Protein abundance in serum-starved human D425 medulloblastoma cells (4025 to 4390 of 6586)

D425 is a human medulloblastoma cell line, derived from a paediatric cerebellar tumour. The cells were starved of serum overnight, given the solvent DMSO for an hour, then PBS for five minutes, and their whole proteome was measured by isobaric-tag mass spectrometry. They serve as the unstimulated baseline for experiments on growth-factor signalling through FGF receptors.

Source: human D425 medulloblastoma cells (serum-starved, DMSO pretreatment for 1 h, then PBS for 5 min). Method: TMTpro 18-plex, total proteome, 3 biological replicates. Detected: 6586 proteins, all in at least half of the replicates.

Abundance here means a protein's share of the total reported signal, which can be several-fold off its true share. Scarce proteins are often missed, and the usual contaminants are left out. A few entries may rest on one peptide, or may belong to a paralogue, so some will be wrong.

Rank	Gene	Protein	Abundance (ppm)
4025	CHMP4A	Charged multivesicular body protein 4a	19
4026	CEP350	Centrosome-associated protein 350	19
4027	STXBP1	Syntaxin-binding protein 1	18
4028	QSOX2	Sulfhydryl oxidase 2	18
4029	SECISBP2	Selenocysteine insertion sequence-binding protein 2	18
4030	PRUNE1	Exopolyphosphatase PRUNE1	18
4031	CHMP7	Charged multivesicular body protein 7	18
4032	TRAFD1	TRAF-type zinc finger domain-containing protein 1	18
4033	KIF22	Kinesin-like protein KIF22	18
4034	INPPL1	Phosphatidylinositol 3,4,5-trisphosphate 5-phosphatase 2	18
4035	ASAH1	Acid ceramidase	18
4036	C5orf24	UPF0461 protein C5orf24	18
4037	TAF5	Transcription initiation factor TFIID subunit 5	18
4038	NAGK	N-acetyl-D-glucosamine kinase	18
4039	PLPBP	Pyridoxal phosphate homeostasis protein	18
4040	FNBP4	Formin-binding protein 4	18
4041	TIMM13	Mitochondrial import inner membrane translocase subunit Tim13	18
4042	CTSB	Cathepsin B	18
4043	DHDDS	Dehydrodolichyl diphosphate synthase complex subunit DHDDS	18
4044	B3GLCT	Beta-1,3-glucosyltransferase	18
4045	GRIP1	Glutamate receptor-interacting protein 1	18
4046	TMEM237	Transmembrane protein 237	18
4047	NEFL	Neurofilament light polypeptide	18
4048	SPC24	Kinetochore protein Spc24	18
4049	COX7C	Cytochrome c oxidase subunit 7C, mitochondrial	18
4050	ATR	Serine/threonine-protein kinase ATR	18
4051	VIRMA	Protein virilizer homolog	18
4052	FAM32A	Protein FAM32A	18
4053	PLOD1	Procollagen-lysine,2-oxoglutarate 5-dioxygenase 1	18
4054	IAH1	Isoamyl acetate-hydrolyzing esterase 1 homolog	18
4055	JPH1	Junctophilin-1	18
4056	SIL1	Nucleotide exchange factor SIL1	18
4057	FOXG1	Forkhead box protein G1	18
4058	ACADS	Short-chain specific acyl-CoA dehydrogenase, mitochondrial	18
4059	CBL	E3 ubiquitin-protein ligase CBL	18
4060	POGK	Pogo transposable element with KRAB domain	18
4061	DIAPH3	Protein diaphanous homolog 3	18
4062	TMX4	Thioredoxin-related transmembrane protein 4	18
4063	DEPTOR	DEP domain-containing mTOR-interacting protein	18
4064	BLOC1S1	Biogenesis of lysosome-related organelles complex 1 subunit 1	18
4065	BBX	HMG box transcription factor BBX	18
4066	UBR7	Putative E3 ubiquitin-protein ligase UBR7	18
4067	AAK1	AP2-associated protein kinase 1	18
4068	COA1	Cytochrome c oxidase assembly factor 1 homolog	18
4069	NUB1	NEDD8 ultimate buster 1	18
4070	TRNAU1AP	tRNA selenocysteine 1-associated protein 1	18
4071	NCSTN	Nicastrin	18
4072	C12orf60	Uncharacterized protein C12orf60	18
4073	NFKB1	Nuclear factor NF-kappa-B p105 subunit	18
4074	QSER1	Glutamine and serine-rich protein 1	18
4075	PTCD1	Pentatricopeptide repeat-containing protein 1, mitochondrial	18
4076	FOXP4	Forkhead box protein P4	18
4077	MTFR1L	Mitochondrial fission regulator 1-like	18
4078	DMAC2	Distal membrane-arm assembly complex protein 2	18
4079	PDLIM7	PDZ and LIM domain protein 7	18
4080	SPPL2B	Signal peptide peptidase-like 2B	18
4081	UNG	Uracil-DNA glycosylase	18
4082	IQGAP3	Ras GTPase-activating-like protein IQGAP3	18
4083	EIF4ENIF1	Eukaryotic translation initiation factor 4E transporter	18
4084	MOCS3	Adenylyltransferase and sulfurtransferase MOCS3	18
4085	EXTL3	Exostosin-like 3	18
4086	ABL2	Tyrosine-protein kinase ABL2	18
4087	TMEM30A	Cell cycle control protein 50A	18
4088	ILVBL	2-hydroxyacyl-CoA lyase 2	18
4089	SREBF2	Sterol regulatory element-binding protein 2	18
4090	LACTB2	Endoribonuclease LACTB2	18
4091	SV2A	Synaptic vesicle glycoprotein 2A	18
4092	CDC34	Ubiquitin-conjugating enzyme E2 R1	18
4093	SMAP2	Stromal membrane-associated protein 2	18
4094	BORCS5	BLOC-1-related complex subunit 5	18
4095	TRIM24	Transcription intermediary factor 1-alpha	18
4096	CRK	Adapter molecule crk	18
4097	NCR3LG1	Natural cytotoxicity triggering receptor 3 ligand 1	18
4098	UBE2J1	Ubiquitin-conjugating enzyme E2 J1	18
4099	ATF6	Cyclic AMP-dependent transcription factor ATF-6 alpha	18
4100	CPPED1	Serine/threonine-protein phosphatase CPPED1	18
4101	CDK2AP1	Cyclin-dependent kinase 2-associated protein 1	18
4102	MED16	Mediator of RNA polymerase II transcription subunit 16	18
4103	USF2	Upstream stimulatory factor 2	18
4104	ACP1	Low molecular weight phosphotyrosine protein phosphatase	17
4105	MCU	Calcium uniporter protein, mitochondrial	17
4106	KLRG2	Killer cell lectin-like receptor subfamily G member 2	17
4107	MICU1	Calcium uptake protein 1, mitochondrial	17
4108	TEX264	Testis-expressed protein 264	17
4109	CAAP1	Caspase activity and apoptosis inhibitor 1	17
4110	SLC30A9	Proton-coupled zinc antiporter SLC30A9, mitochondrial	17
4111	TRAF3IP1	TRAF3-interacting protein 1	17
4112	CARNMT1	Carnosine N-methyltransferase	17
4113	R3HCC1	R3H and coiled-coil domain-containing protein 1	17
4114	DGUOK	Deoxyguanosine kinase, mitochondrial	17
4115	YES1	Tyrosine-protein kinase Yes	17
4116	APIP	Methylthioribulose-1-phosphate dehydratase	17
4117	SEZ6L2	Seizure 6-like protein 2	17
4118	INTS9	Integrator complex subunit 9	17
4119	TTC39C	Tetratricopeptide repeat protein 39C	17
4120	LDB1	LIM domain-binding protein 1	17
4121	ZC3H8	Zinc finger CCCH domain-containing protein 8	17
4122	PLTP	Phospholipid transfer protein	17
4123	ZDHHC5	Palmitoyltransferase ZDHHC5	17
4124	PIKFYVE	1-phosphatidylinositol 3-phosphate 5-kinase	17
4125	PRKCD	Protein kinase C delta type	17
4126	SENP1	Sentrin-specific protease 1	17
4127	TAF2	Transcription initiation factor TFIID subunit 2	17
4128	POLR2M	DNA-directed RNA polymerase II subunit GRINL1A, isoforms 4/5	17
4129	FOCAD	Focadhesin	17
4130	DAZAP1	DAZ-associated protein 1	17
4131	RRAGA	Ras-related GTP-binding protein A	17
4132	C3	Complement C3	17
4133	AGO1	Protein argonaute-1	17
4134	MBD2	Methyl-CpG-binding domain protein 2	17
4135	INTS8	Integrator complex subunit 8	17
4136	RCOR3	REST corepressor 3	17
4137	ARHGAP18	Rho GTPase-activating protein 18	17
4138	LYRM4	LYR motif-containing protein 4	17
4139	ALG13	UDP-N-acetylglucosamine transferase subunit ALG13	17
4140	KIF3C	Kinesin-like protein KIF3C	17
4141	PDE6D	Retinal rod rhodopsin-sensitive cGMP 3',5'-cyclic phosphodiesterase subunit delta	17
4142	WASF2	Actin-binding protein WASF2	17
4143	NFX1	Transcriptional repressor NF-X1	17
4144	TTK	Dual specificity protein kinase TTK	17
4145	PPIC	Peptidyl-prolyl cis-trans isomerase C	17
4146	NCAPH2	Condensin-2 complex subunit H2	17
4147	TYW1	S-adenosyl-L-methionine-dependent tRNA 4-demethylwyosine synthase TYW1	17
4148	GOPC	Golgi-associated PDZ and coiled-coil motif-containing protein	17
4149	NDUFS5	NADH dehydrogenase [ubiquinone] iron-sulfur protein 5	17
4150	CLGN	Calmegin	17
4151	PXN	Paxillin	17
4152	DHRS7	Dehydrogenase/reductase SDR family member 7	17
4153	LMF2	Lipase maturation factor 2	17
4154	INIP	SOSS complex subunit C	17
4155	AAGAB	Alpha- and gamma-adaptin-binding protein p34	17
4156	POLR1F	DNA-directed RNA polymerase I subunit RPA43	17
4157	MIPOL1	Mirror-image polydactyly gene 1 protein	17
4158	DNAJB14	DnaJ homolog subfamily B member 14	17
4159	TPP1	Tripeptidyl-peptidase 1	17
4160	CIZ1	Cip1-interacting zinc finger protein	17
4161	PDCL	Phosducin-like protein	17
4162	NAGA	Alpha-N-acetylgalactosaminidase	17
4163	MBD1	Methyl-CpG-binding domain protein 1	17
4164	GLMN	Glomulin	17
4165	COL6A1	Collagen alpha-1(VI) chain	17
4166	CYB5A	Cytochrome b5	17
4167	DUS1L	tRNA-dihydrouridine(16/17) synthase [NAD(P)(+)]-like	17
4168	POLG	DNA polymerase subunit gamma-1	17
4169	SLC7A2	Cationic amino acid transporter 2	17
4170	STARD3NL	STARD3 N-terminal-like protein	17
4171	BOLA1	BolA-like protein 1	17
4172	STK11IP	Serine/threonine-protein kinase 11-interacting protein	17
4173	HAUS8	HAUS augmin-like complex subunit 8	17
4174	ACYP1	Acylphosphatase-1	17
4175	DHTKD1	2-oxoadipate dehydrogenase complex component E1	17
4176	RAB34	Ras-related protein Rab-34	17
4177	TACC3	Transforming acidic coiled-coil-containing protein 3	17
4178	MECR	Enoyl-[acyl-carrier-protein] reductase, mitochondrial	17
4179	HOOK2	Protein Hook homolog 2	17
4180	EPB41L5	Band 4.1-like protein 5	17
4181	LAGE3	EKC/KEOPS complex subunit LAGE3	17
4182	BRPF1	Peregrin	17
4183	COPS6	COP9 signalosome complex subunit 6	17
4184	TGFBR1	TGF-beta receptor type-1	17
4185	TMCC2	Transmembrane and coiled-coil domains protein 2	17
4186	TMEM63B	Mechanosensitive cation channel TMEM63B	17
4187	PYROXD1	Pyridine nucleotide-disulfide oxidoreductase domain-containing protein 1	17
4188	RPUSD4	Pseudouridylate synthase RPUSD4, mitochondrial	17
4189	MRPL33	Large ribosomal subunit protein bL33m	17
4190	MRPL55	Large ribosomal subunit protein mL55	16
4191	PCLAF	PCNA-associated factor	16
4192	RAB3A	Ras-related protein Rab-3A	16
4193	CEP250	Centrosome-associated protein CEP250	16
4194	ORMDL3	ORM1-like protein 3	16
4195	ALG9	Alpha-1,2-mannosyltransferase ALG9	16
4196	CSNK1D	Casein kinase I isoform delta	16
4197	RAB8B	Ras-related protein Rab-8B	16
4198	SNIP1	Smad nuclear-interacting protein 1	16
4199	THNSL1	Threonine synthase-like 1	16
4200	TCF25	Ribosome quality control complex subunit TCF25	16
4201	ATP7A	Copper-transporting ATPase 1	16
4202	CCPG1	Cell cycle progression protein 1	16
4203	PHF20L1	PHD finger protein 20-like protein 1	16
4204	ATP9A	Probable phospholipid-transporting ATPase IIA	16
4205	ADARB1	Double-stranded RNA-specific editase 1	16
4206	RNF14	E3 ubiquitin-protein ligase RNF14	16
4207	CEP290	Centrosomal protein of 290 kDa	16
4208	NRBP1	Nuclear receptor-binding protein	16
4209	BTBD2	BTB/POZ domain-containing protein 2	16
4210	NT5DC2	5'-nucleotidase domain-containing protein 2	16
4211	FAM76B	Protein FAM76B	16
4212	RECQL5	ATP-dependent DNA helicase Q5	16
4213	LYPLAL1	Lysophospholipase-like protein 1	16
4214	SMG1	Serine/threonine-protein kinase SMG1	16
4215	MED4	Mediator of RNA polymerase II transcription subunit 4	16
4216	GTF2H2	General transcription factor IIH subunit 2	16
4217	HS6ST2	Heparan-sulfate 6-O-sulfotransferase 2	16
4218	OXNAD1	Oxidoreductase NAD-binding domain-containing protein 1	16
4219	TRMT61B	tRNA (adenine(58)-N(1))-methyltransferase, mitochondrial	16
4220	TARS3	Threonine--tRNA ligase 2, cytoplasmic	16
4221	SCARF2	Scavenger receptor class F member 2	16
4222	GOLPH3	Golgi phosphoprotein 3	16
4223	TACC2	Transforming acidic coiled-coil-containing protein 2	16
4224	SENP6	Sentrin-specific protease 6	16
4225	GET4	Golgi to ER traffic protein 4 homolog	16
4226	ZNF148	Zinc finger protein 148	16
4227	UBA52	Ubiquitin-ribosomal protein eL40 fusion protein	16
4228	DUSP14	Dual specificity protein phosphatase 14	16
4229	ERCC2	General transcription and DNA repair factor IIH helicase subunit XPD	16
4230	SUOX	Sulfite oxidase, mitochondrial	16
4231	EIF1AD	Probable RNA-binding protein EIF1AD	16
4232	SMG9	Nonsense-mediated mRNA decay factor SMG9	16
4233	PHAF1	Phagosome assembly factor 1	16
4234	RAB38	Ras-related protein Rab-38	16
4235	POLR2L	DNA-directed RNA polymerases I, II, and III subunit RPABC5	16
4236	HMGCL	Hydroxymethylglutaryl-CoA lyase, mitochondrial	16
4237	MTERF4	Transcription termination factor 4, mitochondrial	16
4238	SCO1	Protein SCO1 homolog, mitochondrial	16
4239	PSEN1	Presenilin-1	16
4240	ABL1	Tyrosine-protein kinase ABL1	16
4241	CST3	Cystatin-C	16
4242	PKIB	cAMP-dependent protein kinase inhibitor beta	16
4243	COMMD4	COMM domain-containing protein 4	16
4244	MED20	Mediator of RNA polymerase II transcription subunit 20	16
4245	GPR108	Protein GPR108	16
4246	DCAF11	DDB1- and CUL4-associated factor 11	16
4247	DNAJC12	DnaJ homolog subfamily C member 12	16
4248	CPE	Carboxypeptidase E	16
4249	NCAM1	Neural cell adhesion molecule 1	16
4250	OARD1	ADP-ribose glycohydrolase OARD1	16
4251	ACP6	Lysophosphatidic acid phosphatase type 6	16
4252	FAT2	Protocadherin Fat 2	16
4253	PEX12	Peroxisome assembly protein 12	16
4254	BCL7C	B-cell CLL/lymphoma 7 protein family member C	16
4255	CYP20A1	Cytochrome P450 20A1	16
4256	WASHC3	WASH complex subunit 3	16
4257	IMPA1	Inositol monophosphatase 1	16
4258	ARF6	ADP-ribosylation factor 6	16
4259	CTIF	CBP80/20-dependent translation initiation factor	16
4260	MFSD10	Major facilitator superfamily domain-containing protein 10	16
4261	KIAA1671	Uncharacterized protein KIAA1671	16
4262	POLR3F	DNA-directed RNA polymerase III subunit RPC6	16
4263	PPP2R5C	Serine/threonine-protein phosphatase 2A 56 kDa regulatory subunit gamma isoform	16
4264	BCOR	BCL-6 corepressor	16
4265	ACAD11	Acyl-CoA dehydrogenase family member 11	16
4266	BRAT1	Integrator complex assembly factor BRAT1	16
4267	PTAR1	Protein prenyltransferase alpha subunit repeat-containing protein 1	16
4268	TRABD	TraB domain-containing protein	16
4269	SLC30A7	Zinc transporter 7	16
4270	KDM5A	Lysine-specific demethylase 5A	16
4271	RPIA	Ribose-5-phosphate isomerase	16
4272	ZFP91	E3 ubiquitin-protein ligase ZFP91	16
4273	TBC1D10A	TBC1 domain family member 10A	16
4274	PLCD3	1-phosphatidylinositol 4,5-bisphosphate phosphodiesterase delta-3	16
4275	MID1	E3 ubiquitin-protein ligase Midline-1	16
4276	RIPK1	Receptor-interacting serine/threonine-protein kinase 1	16
4277	ZFYVE9	Zinc finger FYVE domain-containing protein 9	16
4278	RBMXL1	RNA binding motif protein, X-linked-like-1	16
4279	FMNL2	Formin-like protein 2	16
4280	BAIAP2L1	BAR/IMD domain-containing adapter protein 2-like 1	16
4281	TOP3B	DNA topoisomerase 3-beta-1	16
4282	LUZP1	Leucine zipper protein 1	16
4283	SH3D19	SH3 domain-containing protein 19	16
4284	MYC	Myc proto-oncogene protein	16
4285	AVL9	Late secretory pathway protein AVL9 homolog	16
4286	SYNJ2BP	Synaptojanin-2-binding protein	16
4287	EIPR1	EARP and GARP complex-interacting protein 1	16
4288	KBTBD6	Kelch repeat and BTB domain-containing protein 6	16
4289	OXR1	Oxidation resistance protein 1	16
4290	ERLEC1	Endoplasmic reticulum lectin 1	16
4291	ARHGAP21	Rho GTPase-activating protein 21	16
4292	NFATC3	Nuclear factor of activated T-cells, cytoplasmic 3	16
4293	TIMM8A	Mitochondrial import inner membrane translocase subunit Tim8 A	16
4294	THADA	tRNA (32-2'-O)-methyltransferase regulator THADA	16
4295	NBEAL2	Neurobeachin-like protein 2	16
4296	NCS1	Neuronal calcium sensor 1	16
4297	DUSP3	Dual specificity protein phosphatase 3	16
4298	WDR41	WD repeat-containing protein 41	16
4299	ANAPC4	Anaphase-promoting complex subunit 4	16
4300	MAP2K4	Dual specificity mitogen-activated protein kinase kinase 4	16
4301	WDTC1	WD and tetratricopeptide repeats protein 1	15
4302	EVL	Ena/VASP-like protein	15
4303	CBLL1	E3 ubiquitin-protein ligase Hakai	15
4304	ARK2N	Protein ARK2N	15
4305	SLC20A1	Sodium-dependent phosphate transporter 1	15
4306	ZDBF2	DBF4-type zinc finger-containing protein 2	15
4307	RAB4A	Ras-related protein Rab-4A	15
4308	PCYT2	Ethanolamine-phosphate cytidylyltransferase	15
4309	ZNF281	Zinc finger protein 281	15
4310	TLE5	TLE family member 5	15
4311	STX6	Syntaxin-6	15
4312	NUMB	Protein numb homolog	15
4313	WRN	Bifunctional 3'-5' exonuclease/ATP-dependent helicase WRN	15
4314	NDUFS4	NADH dehydrogenase [ubiquinone] iron-sulfur protein 4, mitochondrial	15
4315	OXSM	3-oxoacyl-[acyl-carrier-protein] synthase, mitochondrial	15
4316	UBE2C	Ubiquitin-conjugating enzyme E2 C	15
4317	C18orf21	UPF0711 protein C18orf21	15
4318	GTF2A2	Transcription initiation factor IIA subunit 2	15
4319	CBX2	Chromobox protein homolog 2	15
4320	ACBD7	Acyl-CoA-binding domain-containing protein 7	15
4321	CDC42EP4	Cdc42 effector protein 4	15
4322	GTSE1	G2 and S phase-expressed protein 1	15
4323	CRYZ	Quinone oxidoreductase	15
4324	CTNNB1	Catenin beta-1	15
4325	BMP2K	BMP-2-inducible protein kinase	15
4326	TRAF2	TNF receptor-associated factor 2	15
4327	NAA16	N-alpha-acetyltransferase 16, NatA auxiliary subunit	15
4328	MND1	Meiotic nuclear division protein 1 homolog	15
4329	BECN1	Beclin-1	15
4330	ZNF512B	Zinc finger protein 512B	15
4331	GRK5	G protein-coupled receptor kinase 5	15
4332	AGPAT3	1-acyl-sn-glycerol-3-phosphate acyltransferase gamma	15
4333	PLCB2	1-phosphatidylinositol 4,5-bisphosphate phosphodiesterase beta-2	15
4334	ATAD5	ATPase family AAA domain-containing protein 5	15
4335	CHD3	Chromodomain-helicase-DNA-binding protein 3	15
4336	NHERF2	Na(+)/H(+) exchange regulatory cofactor NHE-RF2	15
4337	BIRC5	Baculoviral IAP repeat-containing protein 5	15
4338	FCHSD2	F-BAR and double SH3 domains protein 2	15
4339	NDUFB7	NADH dehydrogenase [ubiquinone] 1 beta subcomplex subunit 7	15
4340	SLC35E1	Solute carrier family 35 member E1	15
4341	PUS7L	Pseudouridylate synthase PUS7L	15
4342	ETFDH	Electron transfer flavoprotein-ubiquinone oxidoreductase, mitochondrial	15
4343	MEMO1	Protein MEMO1	15
4344	ATG12	Ubiquitin-like protein ATG12	15
4345	WDR37	WD repeat-containing protein 37	15
4346	MRS2	Magnesium transporter MRS2 homolog, mitochondrial	15
4347	SLC17A5	Sialin	15
4348	MET	Hepatocyte growth factor receptor	15
4349	NSMCE4A	Non-structural maintenance of chromosomes element 4 homolog A	15
4350	FBXL18	F-box/LRR-repeat protein 18	15
4351	SYVN1	E3 ubiquitin-protein ligase synoviolin	15
4352	ENDOG	Endonuclease G, mitochondrial	15
4353	BUD13	BUD13 homolog	15
4354	SYNGR2	Synaptogyrin-2	15
4355	STX2	Syntaxin-2	15
4356	LDLR	Low-density lipoprotein receptor	15
4357	SPDL1	Protein Spindly	15
4358	TTF1	Transcription termination factor 1	15
4359	CMTM4	CKLF-like MARVEL transmembrane domain-containing protein 4	15
4360	BPHL	Serine hydrolase BPHL	15
4361	APTX	Aprataxin	15
4362	FAM136A	Protein FAM136A	15
4363	ZNF592	Zinc finger protein 592	15
4364	TMED8	Protein TMED8	15
4365	YIPF5	Protein YIPF5	15
4366	FHL1	Four and a half LIM domains protein 1	15
4367	TTN	Titin	15
4368	ZEB1	Zinc finger E-box-binding homeobox 1	15
4369	BCL7B	B-cell CLL/lymphoma 7 protein family member B	15
4370	MFN1	Mitofusin-1	15
4371	BIN1	Myc box-dependent-interacting protein 1	15
4372	PPEF1	Serine/threonine-protein phosphatase with EF-hands 1	15
4373	MCRIP1	Mapk-regulated corepressor-interacting protein 1	15
4374	WDR89	WD repeat-containing protein 89	15
4375	AKT1	RAC-alpha serine/threonine-protein kinase	15
4376	SDHAF3	Succinate dehydrogenase assembly factor 3, mitochondrial	15
4377	MPG	DNA-3-methyladenine glycosylase	15
4378	FNDC3B	Fibronectin type III domain-containing protein 3B	15
4379	RCOR2	REST corepressor 2	15
4380	EXD2	Exonuclease 3'-5' domain-containing protein 2	15
4381	UBE2A	Ubiquitin-conjugating enzyme E2 A	15
4382	USE1	Vesicle transport protein USE1	15
4383	CEP41	Centrosomal protein of 41 kDa	15
4384	FLYWCH2	FLYWCH family member 2	15
4385	MTERF3	Transcription termination factor 3, mitochondrial	15
4386	AGGF1	Angiogenic factor with G patch and FHA domains 1	15
4387	POLB	DNA polymerase beta	15
4388	SLAIN1	SLAIN motif-containing protein 1	15
4389	SLC29A1	Equilibrative nucleoside transporter 1	14
4390	L3MBTL2	Lethal(3)malignant brain tumor-like protein 2	14